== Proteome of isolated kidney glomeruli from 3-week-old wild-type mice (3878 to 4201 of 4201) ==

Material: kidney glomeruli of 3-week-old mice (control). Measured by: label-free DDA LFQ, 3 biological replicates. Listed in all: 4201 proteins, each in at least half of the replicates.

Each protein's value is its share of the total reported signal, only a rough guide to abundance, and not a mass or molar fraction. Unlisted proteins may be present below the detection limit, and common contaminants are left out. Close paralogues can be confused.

rank	symbol	protein_name	amount (ppm)
3878	Ncald	Neurocalcin-delta	5.8
3879	Pcmtd1	Protein-L-isoaspartate O-methyltransferase domain-containing protein 1	5.7
3880	Capn5	Calpain-5	5.7
3881	Mrpl48	Large ribosomal subunit protein mL48	5.7
3882	Plekhf2	Pleckstrin homology domain-containing family F member 2	5.7
3883	Gtf3c2	General transcription factor 3C polypeptide 2	5.7
3884	Xrn1	5'-3' exoribonuclease 1	5.7
3885	Cops7b	COP9 signalosome complex subunit 7b	5.7
3886	Ylpm1	YLP motif-containing protein 1	5.7
3887	Ccdc134	Coiled-coil domain-containing protein 134	5.7
3888	Steap4	Metalloreductase STEAP4	5.7
3889	Spg21	Maspardin	5.6
3890	Mrpl57	Large ribosomal subunit protein mL63	5.6
3891	Ube2h	Ubiquitin-conjugating enzyme E2 H	5.6
3892	C2cd2l	Phospholipid transfer protein C2CD2L	5.6
3893	Gtf2f1	General transcription factor IIF subunit 1	5.6
3894	Ncbp2as2	Ncbp2 antisense 2 (head to head)	5.6
3895	Zyg11b	Protein zyg-11 homolog B	5.6
3896	Mrpl20	Large ribosomal subunit protein bL20m	5.6
3897	Cldn8	Claudin-8	5.6
3898	Abca3	Phospholipid-transporting ATPase ABCA3	5.6
3899	Riox2	Ribosomal oxygenase 2	5.6
3900	Stk25	Serine/threonine-protein kinase 25	5.6
3901	Elmo3	Engulfment and cell motility protein 3	5.5
3902	Txnl4a	Thioredoxin-like protein 4A	5.5
3903	Hspbp1	Hsp70-binding protein 1	5.5
3904	Slc25a32	Solute carrier family 25 member 32	5.5
3905	Ubr5	E3 ubiquitin-protein ligase UBR5	5.5
3906	Fmc1	Protein FMC1 homolog	5.5
3907	RO60	RNA-binding protein Ro60	5.5
3908	Endog	Endonuclease G, mitochondrial	5.5
3909	Rfc3	Replication factor C subunit 3	5.4
3910	Fam234a	Protein FAM234A	5.4
3911	Grsf1	G-rich sequence factor 1	5.4
3912	Ngp	Neutrophilic granule protein	5.4
3913	Rsf1	Remodeling and spacing factor 1	5.4
3914	Tp53bp1	TP53-binding protein 1	5.4
3915	Hs2st1	Heparan sulfate 2-O-sulfotransferase 1	5.4
3916	Brix1	Ribosome biogenesis protein BRX1 homolog	5.4
3917	Atp6v0a2	V-type proton ATPase 116 kDa subunit a 2	5.4
3918	Mrpl32	Large ribosomal subunit protein bL32m	5.4
3919	Ppp4r2	Serine/threonine-protein phosphatase 4 regulatory subunit 2	5.4
3920	Rac2	Ras-related C3 botulinum toxin substrate 2	5.4
3921	Mink1	Misshapen-like kinase 1	5.4
3922	Irak4	Interleukin-1 receptor-associated kinase 4	5.4
3923	Odr4	Protein odr-4 homolog	5.3
3924	Tubgcp3	Gamma-tubulin complex component 3	5.3
3925	Nup43	Nucleoporin Nup43	5.3
3926	C1qtnf1	Complement C1q tumor necrosis factor-related protein 1	5.3
3927	Map1b	Microtubule-associated protein 1B	5.3
3928	Sh3bp4	SH3 domain-binding protein 4	5.3
3929	Saraf	Store-operated calcium entry-associated regulatory factor	5.3
3930	Mtm1	Myotubularin	5.2
3931	Clmn	Calmin	5.2
3932	Tgfbrap1	Transforming growth factor-beta receptor-associated protein 1	5.2
3933	Afap1l1	Actin filament-associated protein 1-like 1	5.2
3934	Dpp8	Dipeptidyl peptidase 8	5.2
3935	Morf4l1	Mortality factor 4-like protein 1	5.2
3936	Mroh1	Maestro heat-like repeat-containing protein family member 1	5.2
3937	Rabep2	Rab GTPase-binding effector protein 2	5.2
3938	Pgghg	Protein-glucosylgalactosylhydroxylysine glucosidase	5.2
3939	Sestd1	SEC14 domain and spectrin repeat-containing protein 1	5.2
3940	Mapk12	Mitogen-activated protein kinase 12	5.2
3941	Kifbp	KIF-binding protein	5.2
3942	Prxl2b	Prostamide/prostaglandin F synthase	5.1
3943	Psme4	Proteasome activator complex subunit 4	5.1
3944	Psmg1	Proteasome assembly chaperone 1	5.1
3945	Nfia	Nuclear factor 1 A-type	5.1
3946	Vkorc1l1	Vitamin K epoxide reductase complex subunit 1-like protein 1	5.1
3947	Abi3	ABI gene family member 3	5
3948	Pxk	PX domain-containing protein kinase-like protein	5
3949	Gosr2	Golgi SNAP receptor complex member 2	5
3950	Smarcc1	SWI/SNF complex subunit SMARCC1	5
3951	Rab11fip5	Rab11 family-interacting protein 5	5
3952	Cnot7	CCR4-NOT transcription complex subunit 7	5
3953	Prkaa2	5'-AMP-activated protein kinase catalytic subunit alpha-2	5
3954	Alg9	Alpha-1,2-mannosyltransferase ALG9	5
3955	Tcaf2	TRPM8 channel-associated factor 2	5
3956	Rbsn	Rabenosyn-5	5
3957	Lrch3	DISP complex protein LRCH3	5
3958	Kif3a	Kinesin-like protein KIF3A	5
3959	Znf787	Zinc finger protein 787	5
3960	Upf2	Regulator of nonsense transcripts 2	4.9
3961	1810009A15Rik	Uncharacterized protein C11orf98 homolog	4.9
3962	Epm2aip1	EPM2A-interacting protein 1	4.9
3963	Riox1	Ribosomal oxygenase 1	4.9
3964	Clcn3	H(+)/Cl(-) exchange transporter 3	4.9
3965	Galnt3	Polypeptide N-acetylgalactosaminyltransferase 3	4.9
3966	Aamp	Angio-associated migratory cell protein	4.9
3967	Marveld1	MARVEL domain-containing protein 1	4.8
3968	Ocrl	Inositol polyphosphate 5-phosphatase OCRL	4.8
3969	Kcnj1	ATP-sensitive inward rectifier potassium channel 1	4.8
3970	Hs1bp3	HCLS1-binding protein 3	4.8
3971	Trim65	E3 ubiquitin-protein ligase TRIM65	4.8
3972	Tubb6	Tubulin beta-6 chain	4.8
3973	Bcar3	Breast cancer anti-estrogen resistance protein 3 homolog	4.8
3974	Aga	N(4)-(beta-N-acetylglucosaminyl)-L-asparaginase	4.7
3975	Rictor	Rapamycin-insensitive companion of mTOR	4.7
3976	Pef1	Peflin	4.7
3977	Ccnk	Cyclin-K	4.7
3978	Inpp5f	Phosphatidylinositide phosphatase SAC2	4.7
3979	Atp6ap1	V-type proton ATPase subunit S1	4.7
3980	Wdr12	Ribosome biogenesis protein WDR12	4.7
3981	Usp8	Ubiquitin carboxyl-terminal hydrolase 8	4.7
3982	Adgre5	Adhesion G protein-coupled receptor E5	4.7
3983	Coq8b	Atypical kinase COQ8B, mitochondrial	4.7
3984	Kiaa2013	Uncharacterized protein KIAA2013	4.6
3985	Plpp2	Phospholipid phosphatase 2	4.6
3986	Txnip	Thioredoxin-interacting protein	4.6
3987	Smad4	Mothers against decapentaplegic homolog 4	4.6
3988	Ifit3	Interferon-induced protein with tetratricopeptide repeats 3	4.6
3989	Tmed3	Transmembrane emp24 domain-containing protein 3	4.6
3990	Sh3tc1	SH3 domain and tetratricopeptide repeats 1	4.6
3991	Cbfb	Core-binding factor subunit beta	4.6
3992	Ctdspl2	CTD small phosphatase-like protein 2	4.6
3993	Ddx41	Probable ATP-dependent RNA helicase DDX41	4.5
3994	Clptm1l	Lipid scramblase CLPTM1L	4.5
3995	Elp2	Elongator complex protein 2	4.5
3996	Rabgef1	Rab5 GDP/GTP exchange factor	4.5
3997	Glb1l	Beta-galactosidase-1-like protein	4.5
3998	Commd4	COMM domain-containing protein 4	4.5
3999	Rpf1	Ribosome production factor 1	4.5
4000	Slc35a4		4.4
4001	Znf740	Zinc finger protein 740	4.4
4002	Mtmr6	Phosphatidylinositol-3,5-bisphosphate 3-phosphatase MTMR6	4.4
4003	Rptor	Regulatory-associated protein of mTOR	4.4
4004	Rprd1a	Regulation of nuclear pre-mRNA domain-containing protein 1A	4.4
4005	Pde6d	Retinal rod rhodopsin-sensitive cGMP 3',5'-cyclic phosphodiesterase subunit delta	4.4
4006	Phax	Phosphorylated adapter RNA export protein	4.3
4007	Smad1/Smad5	Mothers against decapentaplegic homolog 1	4.3
4008	Maea	E3 ubiquitin-protein transferase MAEA	4.3
4009	Sdhaf2	Succinate dehydrogenase assembly factor 2, mitochondrial	4.3
4010	Reps1	RalBP1-associated Eps domain-containing protein 1	4.3
4011	Sgpp1	Sphingosine-1-phosphate phosphatase 1	4.3
4012	Lsp1	Lymphocyte-specific protein 1	4.3
4013	Tmem38b	Trimeric intracellular cation channel type B	4.3
4014	Aacs	Acetoacetyl-CoA synthetase	4.2
4015	Nmnat3	Nicotinamide/nicotinic acid mononucleotide adenylyltransferase 3	4.2
4016	Tdrd3	Tudor domain-containing protein 3	4.2
4017	Msh6	DNA mismatch repair protein Msh6	4.2
4018	Lrrc40	Leucine-rich repeat-containing protein 40	4.2
4019	Parn	Poly(A)-specific ribonuclease PARN	4.2
4020	Rabgap1l	Rab GTPase-activating protein 1-like	4.2
4021	Fibp	Acidic fibroblast growth factor intracellular-binding protein	4.2
4022	Timmdc1	Complex I assembly factor TIMMDC1, mitochondrial	4.2
4023	Nudt16	U8 snoRNA-decapping enzyme	4.1
4024	Lias	Lipoyl synthase, mitochondrial	4.1
4025	Pbrm1	Protein polybromo-1	4.1
4026	Cdk6	Cyclin-dependent kinase 6	4.1
4027	Sbf1	Myotubularin-related protein 5	4.1
4028	Babam2	BRISC and BRCA1-A complex member 2	4.1
4029	Cog3	Conserved oligomeric Golgi complex subunit 3	4.1
4030	Prkab1	5'-AMP-activated protein kinase subunit beta-1	4.1
4031	Tppp	Tubulin polymerization-promoting protein	4.1
4032	Hp	Haptoglobin	4
4033	Plekho1	Pleckstrin homology domain-containing family O member 1	4
4034	Otud6b	Deubiquitinase OTUD6B	4
4035	Ubqln2	Ubiquilin-2	4
4036	Enpp6	Glycerophosphocholine cholinephosphodiesterase ENPP6	4
4037	Tspan6	Tetraspanin-6	4
4038	Slc25a30	Kidney mitochondrial carrier protein 1	4
4039	Ubl5	Ubiquitin-like protein 5	4
4040	Pdzd8	PDZ domain-containing protein 8	4
4041	Gprc5c	G-protein coupled receptor family C group 5 member C	4
4042	Trappc10	Trafficking protein particle complex subunit 10	4
4043	Acsl3	Fatty acid CoA ligase Acsl3	4
4044	Pde4dip	Myomegalin	4
4045	Prkdc	DNA-dependent protein kinase catalytic subunit	4
4046	Atpaf1	ATP synthase mitochondrial F1 complex assembly factor 1	4
4047	Exoc3l4	Exocyst complex component 3-like protein 4	4
4048	Deptor	DEP domain-containing mTOR-interacting protein	4
4049	Pxdn	Peroxidasin homolog	3.9
4050	Txndc9	Thioredoxin domain-containing protein 9	3.9
4051	Tefm	Transcription elongation factor, mitochondrial	3.9
4052	Tbc1d23	TBC1 domain family member 23	3.9
4053	Dnttip2	Deoxynucleotidyltransferase terminal-interacting protein 2	3.9
4054	Samd4b	Protein Smaug homolog 2	3.9
4055	Gas7	Growth arrest-specific protein 7	3.8
4056	Tmem177	Transmembrane protein 177	3.8
4057	Nat2	Arylamine N-acetyltransferase 2	3.8
4058	Slc35a3	Solute carrier family 35 (UDP-N-acetylglucosamine (UDP-GlcNAc) transporter), member 3	3.8
4059	Nt5dc1	5'-nucleotidase domain-containing protein 1	3.8
4060	Tjap1	Tight junction-associated protein 1	3.8
4061	Nop9	Nucleolar protein 9	3.8
4062	Mrpl14	Large ribosomal subunit protein uL14m	3.8
4063	IntS13	Integrator complex subunit 13	3.8
4064	Tbc1d22a	TBC1 domain family member 22A	3.8
4065	Mars2	Methionine--tRNA ligase, mitochondrial	3.8
4066	Mvb12a	Multivesicular body subunit 12A	3.8
4067	Arhgef10	Rho guanine nucleotide exchange factor 10	3.8
4068	Ctnnal1	Alpha-catulin	3.8
4069	Hypk	Huntingtin-interacting protein K	3.7
4070	Taf6	Transcription initiation factor TFIID subunit 6	3.7
4071	Crym	Ketimine reductase mu-crystallin	3.7
4072	Naa20	N-alpha-acetyltransferase 20	3.7
4073	Pisd	Phosphatidylserine decarboxylase proenzyme, mitochondrial	3.7
4074	Becn1	Beclin-1	3.7
4075	Cdyl	Chromodomain Y-like protein	3.7
4076	Stn1	CST complex subunit STN1	3.7
4077	Uevld	Ubiquitin-conjugating enzyme E2 variant 3	3.7
4078	Arid1b	AT-rich interactive domain-containing protein 1B	3.7
4079	Pla2r1	Secretory phospholipase A2 receptor	3.6
4080	Chd3	Chromodomain helicase DNA binding protein 3	3.6
4081	Tjp3	Tight junction protein ZO-3	3.6
4082	Rpap3	RNA polymerase II-associated protein 3	3.6
4083	Tor1aip2	Torsin-1A-interacting protein 2	3.6
4084	Rnf14	E3 ubiquitin-protein ligase RNF14	3.6
4085	Carmil1	F-actin-uncapping protein LRRC16A	3.6
4086	Sphk2	Sphingosine kinase 2	3.6
4087	Ctdspl	CTD small phosphatase-like protein	3.6
4088	Fto	Alpha-ketoglutarate-dependent dioxygenase FTO	3.6
4089	Ints8	Integrator complex subunit 8	3.5
4090	Map2	Microtubule-associated protein 2	3.5
4091	Tha1	L-threonine aldolase	3.5
4092	Alg3	Dol-P-Man:Man(5)GlcNAc(2)-PP-Dol alpha-1,3-mannosyltransferase	3.5
4093	Rbpj	Recombining binding protein suppressor of hairless	3.5
4094	Mest	Mesoderm-specific transcript protein	3.5
4095	Trappc2	Trafficking protein particle complex subunit 2	3.5
4096	Snx8	Sorting nexin-8	3.5
4097	She	SH2 domain-containing adapter protein E	3.5
4098	P2rx7	P2X purinoceptor 7	3.5
4099	Lss	Lanosterol synthase	3.4
4100	Srsf11	Serine and arginine-rich splicing factor 11	3.4
4101	Pla2g15	Lysosomal phospholipase A and acyltransferase	3.4
4102	Stard5	StAR-related lipid transfer protein 5	3.4
4103	Pak4	Serine/threonine-protein kinase PAK 4	3.4
4104	Custos	Protein CUSTOS	3.4
4105	Tbc1d10b	TBC1 domain family member 10B	3.4
4106	Mto1	5-taurinomethyluridine-[tRNA] synthase subunit MTO1, mitochondrial	3.4
4107	Wdr44	WD repeat-containing protein 44	3.4
4108	Usp6nl	USP6 N-terminal-like protein	3.3
4109	Exosc8	Exosome complex component RRP43	3.3
4110	Dennd2b	DENN domain-containing protein 2B	3.3
4111	Znf598	E3 ubiquitin-protein ligase ZNF598	3.3
4112	Ints11	Integrator complex subunit 11	3.3
4113	Nup35	Nucleoporin NUP35	3.3
4114	Mtmr3/Mtmr4	Phosphatidylinositol-3,5-bisphosphate 3-phosphatase MTMR3	3.3
4115	Nelfa	Negative elongation factor A	3.3
4116	Slco1a6	Solute carrier organic anion transporter family member 1A6	3.2
4117	Tbc1d5	TBC1 domain family member 5	3.2
4118	Fstl1	Follistatin-related protein 1	3.2
4119	Trip4	Activating signal cointegrator 1	3.2
4120	Trio	Triple functional domain protein	3.2
4121	Magi1	Membrane-associated guanylate kinase, WW and PDZ domain-containing protein 1	3.2
4122	Sult1a1	Sulfotransferase 1A1	3.2
4123	Ddx47	Probable ATP-dependent RNA helicase DDX47	3.1
4124	Ca1	Carbonic anhydrase 1	3.1
4125	Rassf2/Rassf4	Ras association domain-containing protein 2	3.1
4126	Dpy19l1	Protein C-mannosyl-transferase DPY19L1	3.1
4127	Rps6ka5	Ribosomal protein S6 kinase alpha-5	3.1
4128	Elovl5	Very long chain fatty acid elongase 5	3.1
4129	Dhrs13	Dehydrogenase/reductase SDR family member 13	3
4130	Arhgap26	Rho GTPase-activating protein 26	3
4131	Cstf1	Cleavage stimulation factor subunit 1	3
4132	Armc6	Armadillo repeat-containing protein 6	3
4133	Aida	Axin interactor, dorsalization-associated protein	3
4134	Dcaf11	DDB1- and CUL4-associated factor 11	3
4135	Zfand2b	AN1-type zinc finger protein 2B	3
4136	Phkb	Phosphorylase b kinase regulatory subunit beta	3
4137	Ppp2r5b	Serine/threonine-protein phosphatase 2A 56 kDa regulatory subunit beta isoform	3
4138	Rgl1	Ral guanine nucleotide dissociation stimulator-like 1	3
4139	Zmynd8	Zinc finger, MYND-type containing 8	2.9
4140	Rab17	Ras-related protein Rab-17	2.9
4141	Ccdc43	Coiled-coil domain-containing protein 43	2.9
4142	Wdr35	WD repeat-containing protein 35	2.9
4143	Ctss	Cathepsin S	2.9
4144	Rnf40	E3 ubiquitin-protein ligase BRE1B	2.8
4145	Qtrt2	Queuine tRNA-ribosyltransferase accessory subunit 2	2.8
4146	Slc22a4	Solute carrier family 22 member 4	2.8
4147	Them6	Protein THEM6	2.8
4148	Nbas	Neuroblastoma amplified sequence	2.8
4149	Mgam	Sucrase-isomaltase, intestinal	2.8
4150	Shoc2	Leucine-rich repeat protein SHOC-2	2.8
4151	Shpk	Sedoheptulokinase	2.8
4152	Fn3k	Fructosamine-3-kinase	2.8
4153	Aebp1	Adipocyte enhancer-binding protein 1	2.8
4154	Qsox2	Sulfhydryl oxidase 2	2.8
4155	Bspry	B box and SPRY domain-containing protein	2.8
4156	Pus10	tRNA pseudouridine synthase Pus10	2.7
4157	Nvl	Nuclear valosin-containing protein-like	2.7
4158	Bnip2	BCL2/adenovirus E1B 19 kDa protein-interacting protein 2	2.7
4159	Kidins220	Kinase D-interacting substrate of 220 kDa	2.7
4160	Atp9a	Probable phospholipid-transporting ATPase IIA	2.5
4161	Chchd5	Coiled-coil-helix-coiled-coil-helix domain-containing protein 5	2.5
4162	Piezo1	Piezo-type mechanosensitive ion channel component 1	2.5
4163	Hax1	HCLS1-associated protein X-1	2.5
4164	Elp3	Elongator complex protein 3	2.5
4165	Gab1	GRB2-associated-binding protein 1	2.5
4166	Mepce	7SK snRNA methylphosphate capping enzyme	2.5
4167	Trappc9	Trafficking protein particle complex subunit 9	2.5
4168	Med23	Mediator of RNA polymerase II transcription subunit 23	2.5
4169	Slc17a1	Sodium-dependent phosphate transport protein 1	2.5
4170	Plxna1/Plxna3	Plexin-A1	2.5
4171	Scfd2	Sec1 family domain-containing protein 2	2.5
4172	Tmem35a	Novel acetylcholine receptor chaperone	2.4
4173	Rp2	Protein XRP2	2.4
4174	Fmo4	Dimethylaniline monooxygenase [N-oxide-forming] 4	2.4
4175	Slc12a9	Solute carrier family 12 member 9	2.4
4176	Wdr3	WD repeat-containing protein 3	2.3
4177	Zpr1	Zinc finger protein ZPR1	2.3
4178	Ces1e	Carboxylesterase 1E	2.3
4179	Traf6	TNF receptor-associated factor 6	2.3
4180	Qrsl1	Glutamyl-tRNA(Gln) amidotransferase subunit A, mitochondrial	2.3
4181	Ormdl1/Ormdl2	ORM1-like protein 1	2.2
4182	Exosc4	Exosome complex component RRP41	2.2
4183	Slc34a3	Sodium-dependent phosphate transport protein 2C	2.2
4184	Tbck	TBC domain-containing protein kinase-like protein	2.2
4185	Mrpl53	Large ribosomal subunit protein mL53	2.1
4186	Golm1	Golgi membrane protein 1	2.1
4187	Slc26a4	Pendrin	2.1
4188	Slc22a22	Solute carrier family 22 member 22	2.1
4189	Scai	Protein SCAI	2
4190	Ppp4r1	Serine/threonine-protein phosphatase 4 regulatory subunit 1	2
4191	Tsc2	Tuberin	2
4192	Smpd1	Sphingomyelin phosphodiesterase	2
4193	Myo9b	Unconventional myosin-IXb	2
4194	Slc4a2/Slc4a3	Anion exchange protein 2	1.8
4195	Lrrk2	Leucine-rich repeat serine/threonine-protein kinase 2	1.8
4196	Acmsd	2-amino-3-carboxymuconate-6-semialdehyde decarboxylase	1.7
4197	Ifi211/Ifi205a	Interferon-activable protein 211	1.7
4198	Pdcd11	Protein RRP5 homolog	1.7
4199	Ptgr1	Prostaglandin reductase 1	1.5
4200	Tgfbr2	TGF-beta receptor type-2	1.3
4201	Ces1f	Carboxylesterase 1F	1.2